Mus musculus ATP-binding cassette sub-family D member 3 (Abcd3) (entries 1 to 220 of 441)

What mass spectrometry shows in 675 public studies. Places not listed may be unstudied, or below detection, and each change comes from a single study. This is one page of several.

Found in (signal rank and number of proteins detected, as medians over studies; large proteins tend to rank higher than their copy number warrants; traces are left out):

  kidney tubules  #140 of 6100 (2 studies, 130 to 150)
  gastric epithelial cells  #170 of 4400 (1 study)
  colon epithelium (Mus musculus with Citrobacter rodentium)  #270 of 6300 (1 study)
  primary neurons  #360 of 9200 (1 study)
  liver  #260 of 4500 (97 studies, middle half 180 to 400)
  colon epithelial cells  #280 of 4700 (5 studies, 250 to 2100)
  hepatocytes  #270 of 3600 (6 studies, 140 to 1200)
  lacrimal gland  #170 of 1500 (1 study)
  spinal cord stem cell cultures  #320 of 4900 (1 study)
  alveolar type 2 cells  #280 of 3700 (1 study)
  intestinal epithelial cells  #420 of 7300 (1 study)
  kidney  #340 of 4600 (29 studies, middle half 240 to 460)
  NSC-34 cells  #400 of 6300 (1 study)
  MIN6 cells  #450 of 5600 (2 studies, 120 to 780)
  kidney cortex  #260 of 1700 (1 study)
  proximal colon  #480 of 5900 (1 study)
  primary hepatocytes  #450 of 4900 (2 studies, 210 to 690)
  small intestine epithelium  #420 of 4200 (2 studies, 340 to 500)
  cortical astrocytes  #440 of 3900 (2 studies, 380 to 500)
  spinal cord neural stem cells  #550 of 5400 (1 study)
  kidney (Mus musculus with Mouse kidney parvovirus)  #360 of 2100 (1 study)
  intestinal villus  #260 of 1000 (1 study)
  B16-F10 cells  #720 of 7400 (1 study)
  B16 cells  #630 of 5600 (1 study)
  intestinal organoids  #610 of 4600 (3 studies, 590 to 1000)
  hippocampal slice culture  #410 of 1800 (1 study)
  cecum  #640 of 4200 (1 study)
  pancreatic islets  #750 of 5700 (6 studies, 290 to 1300)
  stomach  #900 of 7700 (3 studies, 630 to 1300)
  suprachiasmatic nucleus  #400 of 1500 (1 study)
  hippocampal neurons  #920 of 7300 (2 studies, 460 to 1400)
  testis  #800 of 5500 (8 studies, middle half 580 to 1200)
  MH22a cells  #860 of 6300 (1 study)
  small intestine  #850 of 6000 (2 studies, 430 to 1300)
  lymph node fibroblastic reticular cells  #590 of 2800 (1 study)
  oocytes  #700 of 3600 (5 studies, 420 to 2900)
  cortical cultures  #760 of 4200 (1 study)
  N9 microglia  #940 of 6300 (1 study)
  lung  #890 of 5700 (19 studies, middle half 790 to 1300)
  adipose tissue  #960 of 6500 (1 study)
  distal colon  #930 of 6000 (1 study)
  lung fibroblasts  #1000 of 7100 (1 study)
  mini-oocytes  #980 of 6000 (1 study)
  intestine  #980 of 6000 (4 studies, 280 to 3100)
  cortical cultures (Mus musculus with Human alphaherpesvirus 1)  #810 of 4100 (1 study)
  astrocytes  #1100 of 6800 (2 studies, 680 to 1500)
  heart left ventricle  #900 of 4600 (4 studies, 530 to 2000)
  colon (Mus musculus with Citrobacter rodentium)  #920 of 4700 (1 study)
  jejunum  #900 of 4500 (4 studies, 230 to 1300)
  gonadal white adipocytes  #1200 of 7600 (1 study)
  cortico-hippocampal neurons  #840 of 3800 (1 study)
  neural stem cells  #1100 of 6500 (2 studies, 620 to 1600)
  ileum  #550 of 1600 (3 studies, 530 to 760)
  thalamus  #1300 of 8800 (1 study)
  brain endothelial cells  #940 of 4300 (5 studies, 260 to 1800)
  mixed forebrain culture  #830 of 3300 (1 study)
  brown adipose tissue  #890 of 3800 (12 studies, middle half 570 to 970)
  subcutaneous adipose tissue  #1100 of 6200 (2 studies, 810 to 1500)
  lung adenocarcinoma cells  #1100 of 5500 (1 study)
  liver-recruited macrophages  #990 of 4600 (1 study)
  forebrain  #1300 of 7600 (1 study)
  gonadal adipose tissue  #1200 of 6400 (1 study)
  pancreatic epithelial cells  #1100 of 5400 (1 study)
  cancer-associated fibroblasts  #1100 of 5500 (1 study)
  epididymal white adipose tissue  #1200 of 5500 (4 studies, 750 to 1800)
  cortical neurons  #1100 of 4900 (9 studies, middle half 980 to 1400)
  liver sinusoidal endothelial cells  #1300 of 6500 (1 study)
  KPK cells  #970 of 3700 (1 study)
  fibroblasts  #1300 of 6400 (2 studies, 840 to 1700)
  KP-1 cells  #980 of 3600 (1 study)
  right ventricle  #1200 of 4900 (3 studies, 840 to 1600)
  pulmonary artery smooth muscle cells  #780 of 2200 (1 study)
  large intestine  #1400 of 7300 (1 study)
  MII oocytes  #1000 of 3800 (4 studies, 360 to 2100)
  Y1 cells  #1000 of 3400 (1 study)
  glomerulus  #1100 of 4200 (5 studies, 460 to 2900)
  primary myoblasts  #1300 of 5000 (2 studies, 870 to 1600)
  tenocytes  #1400 of 6200 (1 study)
  embryo head  #1500 of 7400 (1 study)
  paw skin  #1500 of 6900 (2 studies, 1400 to 1700)
  oocytes and preimplantation embryos  #950 of 2600 (1 study)
  germinal vesicle oocytes  #1100 of 3800 (2 studies, 1100 to 1200)
  dorsal root ganglion  #1600 of 7900 (3 studies, 1400 to 2100)
  left ventricle  #1300 of 4800 (5 studies, 860 to 1900)
  ML-1 cells  #1600 of 7000 (1 study)
  visceral adipose tissue  #1500 of 6300 (2 studies, 1100 to 2000)
  intestinal crypt (Paneth cell-enriched)  #610 of 1000 (1 study)
  cortical neurons (Mus musculus with West Nile virus)  #1300 of 4800 (1 study)
  subcutaneous white adipose tissue  #1500 of 6100 (3 studies, 1300 to 2600)
  tendon  #1200 of 3600 (1 study)
  full-grown oocytes  #1100 of 3200 (2 studies, 970 to 1300)
  quadriceps muscle  #1300 of 4200 (2 studies, 800 to 1800)
  calvarial osteoblasts  #1400 of 4800 (1 study)
  mIMCD-3 cells  #1400 of 5100 (2 studies, 1200 to 1700)
  Th17 cells  #1400 of 4600 (2 studies, 1000 to 1700)
  heart  #1300 of 4200 (26 studies, middle half 910 to 1500)
  sperm  #1300 of 4200 (3 studies, 760 to 2100)
  muscle stem cells  #1700 of 6900 (1 study)
  colon  #1300 of 3900 (9 studies, middle half 1200 to 1900)
  hepatoma cells  #1900 of 8600 (1 study)
  brainstem  #1500 of 5000 (2 studies, 960 to 2000)
  cardiomyocytes  #900 of 1800 (3 studies, 740 to 960)
  ovary  #1800 of 6900 (2 studies, 1400 to 2200)
  2-cell embryo  #910 of 1800 (2 studies, 840 to 980)
  glomeruli  #2100 of 9700 (1 study)
  prefrontal cortex  #1600 of 5600 (4 studies, 1400 to 2200)
  neocortex  #1600 of 5100 (1 study)
  kidney medullary cells  #1400 of 4200 (1 study)
  colon absorptive progenitor cells  #890 of 1600 (1 study)
  spinal cord  #1600 of 5300 (2 studies, 980 to 2200)
  colon crypt stem cells  #880 of 1600 (1 study)
  ileum (Mus musculus with Schistosoma mansoni)  #720 of 1100 (1 study)
  1-cell embryo  #1000 of 2000 (2 studies, 930 to 1100)
  brain  #1700 of 5700 (36 studies, middle half 1200 to 2200)
  muscle-tendon junction  #1300 of 3400 (1 study)
  spermatocytes  #1900 of 7000 (1 study)
  lung tumor  #1600 of 5000 (2 studies, 990 to 2200)
  bEnd.3 cells  #1700 of 5300 (2 studies, 1600 to 1800)
  LM3 cells  #1700 of 5800 (1 study)
  E0771 cells  #1800 of 6000 (1 study)
  EpH4 cells  #970 of 1800 (1 study)
  podocytes  #1700 of 5500 (2 studies, 1100 to 2300)
  cerebellum  #1800 of 6300 (6 studies, 1200 to 2300)
  aortic root  #1200 of 2400 (1 study)
  IMG microglial cells  #2100 of 7700 (2 studies, 1800 to 2300)
  cortical thymic epithelial cells  #1300 of 2900 (1 study)
  submandibular gland  #1500 of 3900 (1 study)
  Paneth cells  #1600 of 4600 (1 study)
  Paneth cells (Mus musculus with Salmonella enterica)  #1600 of 4600 (1 study)
  left atrium  #1700 of 5300 (2 studies, 1100 to 2400)
  diaphragm  #1900 of 6100 (1 study)
  skeletal muscle fibers  #980 of 1700 (2 studies, 790 to 1200)
  Neuro-2a cells  #2000 of 6900 (3 studies, 1400 to 2700)
  embryonic fibroblasts  #1700 of 5000 (25 studies, middle half 1600 to 1900)
  cortical GFP-negative cells  #1500 of 3900 (2 studies, 1400 to 1600)
  NIH-3T3 cells  #1800 of 5300 (6 studies, 1300 to 2700)
  right atrium  #1800 of 5500 (2 studies, 1100 to 2600)
  B cells  #2100 of 6900 (3 studies, 1400 to 4700)
  colon enterocytes  #970 of 1500 (1 study)
  bone marrow neutrophils  #1600 of 4000 (3 studies, 1600 to 1800)
  pericytes  #1800 of 5000 (1 study)
  bone marrow inflammatory monocytes  #2100 of 6700 (1 study)
  bone marrow-derived macrophages  #1900 of 5600 (10 studies, middle half 1300 to 2500)
  immortalized macrophages  #1800 of 4900 (1 study)
  soleus muscle  #1800 of 4900 (4 studies, 1500 to 2600)
  late 2-cell embryo  #1900 of 5200 (2 studies, 1200 to 2600)
  lung neutrophils  #1700 of 4200 (1 study)
  gastruloids  #1900 of 5000 (1 study)
  marginal zone B cells  #1800 of 4900 (1 study)
  splenic marginal zone B cells  #1900 of 4900 (1 study)
  C2C12 cells  #2100 of 6100 (2 studies, 1600 to 2600)
  hypothalamus  #2200 of 6700 (4 studies, 1400 to 3300)
  late 1-cell embryo  #1900 of 5200 (2 studies, 1300 to 2500)
  embryonic cerebral cortex  #2100 of 6200 (2 studies, 1800 to 2400)
  neural retina  #2100 of 6200 (2 studies, 2000 to 2300)
  C2C12 myotubes  #1700 of 3800 (3 studies, 1400 to 2300)
  AML12 cells  #2100 of 5800 (2 studies, 1800 to 2300)
  type II pneumocytes  #1100 of 1600 (1 study)
  8-cell embryo  #1700 of 3900 (2 studies, 1000 to 2400)
  metaphase II oocytes  #1100 of 1600 (1 study)
  thymus  #2500 of 7900 (2 studies, 1800 to 3100)
  anterior presomitic mesoderm  #2400 of 7500 (1 study)
  forepaw  #1600 of 3500 (1 study)
  microglia  #2100 of 5600 (10 studies, middle half 1900 to 2800)
  3T3-L1 adipocytes  #1500 of 3000 (1 study)
  ventral tegmental area  #1600 of 3200 (1 study)
  4-cell embryo  #1700 of 3600 (2 studies, 850 to 2500)
  hippocampus  #2000 of 4800 (32 studies, middle half 1600 to 2300)
  blood basophils  #1700 of 3700 (1 study)
  gastrocnemius muscle  #1900 of 4300 (2 studies, 1700 to 2000)
  cerebral cortex  #2000 of 5000 (13 studies, middle half 1600 to 2300)
  osteoclasts  #1700 of 3400 (1 study)
  cortex  #2100 of 5400 (2 studies, 1800 to 2400)
  LLC cells  #2100 of 5500 (1 study)
  small cell lung cancer cells  #2200 of 5700 (1 study)
  sciatic nerve  #2300 of 6400 (5 studies, 800 to 3600)
  reprogrammed hepatocytes  #1800 of 3800 (1 study)
  RAW264.7 cells  #2100 of 5100 (4 studies, 960 to 2300)
  striatum  #2300 of 6100 (6 studies, 1700 to 2700)
  olfactory bulb  #2000 of 4800 (2 studies, 1900 to 2100)
  urine  #1300 of 2000 (1 study)
  J774A.1 cells  #2300 of 5900 (1 study)
  somites  #2600 of 7500 (1 study)
  sublingual gland  #1800 of 3900 (1 study)
  thoracic aorta  #2600 of 7900 (1 study)
  corpus callosum  #2100 of 5100 (2 studies)
  cardiac endothelial cells  #1400 of 2100 (1 study)
  peritoneal mast cells  #2000 of 4700 (1 study)
  granulosa cells  #1700 of 3200 (1 study)
  Ba/F3 cells  #2100 of 4900 (3 studies, 1900 to 2700)
  retina  #2100 of 4800 (7 studies, 1500 to 2800)
  back skin  #1800 of 3600 (1 study)
  kidney glomerulus  #2900 of 8800 (1 study)
  circle of Willis  #1900 of 4000 (1 study)
  cultured microglia  #2600 of 7000 (1 study)
  embryo  #2300 of 5400 (2 studies, 1600 to 2900)
  liver endothelial cells  #2000 of 4100 (1 study)
  CLU177 cells  #2000 of 4100 (1 study)
  lymph node T cells  #2600 of 7000 (1 study)
  posterior presomitic mesoderm  #2700 of 7400 (1 study)
  heart infarct border zone  #1700 of 2900 (1 study)
  pancreatic cancer organoids  #2300 of 5100 (1 study)
  T cells  #2600 of 6800 (2 studies, 1900 to 3400)
  CD8+ T cells  #2600 of 6800 (8 studies, middle half 2100 to 3000)
  Hoxb8-derived macrophages  #2300 of 5100 (2 studies, 1900 to 2700)
  BMA3.1A7 cells  #2400 of 5500 (1 study)
  skeletal muscle  #2000 of 3800 (7 studies, 1100 to 3700)
  spleen  #2900 of 7800 (8 studies, middle half 2300 to 3200)
  skin  #1700 of 2700 (3 studies, 950 to 1700)
  alveolar macrophages  #2100 of 4000 (1 study)
  BV-2 cells  #2600 of 6000 (5 studies, 1200 to 3500)
  blood myeloid cells  #2500 of 6000 (1 study)
  cultured hippocampal neurons  #2200 of 4400 (1 study)
  GT1-7 cells  #2000 of 3700 (1 study)
  spinal cord macrophages  #3000 of 8400 (1 study)
  frontal cortex  #2500 of 5400 (2 studies, 2400 to 2500)
  hematopoietic progenitor cells  #2700 of 6600 (1 study)
  inhibitory forebrain neurons  #2100 of 3800 (1 study)
  cardiac outflow tract  #2700 of 6200 (1 study)
  NCU10K cells  #2000 of 3600 (1 study)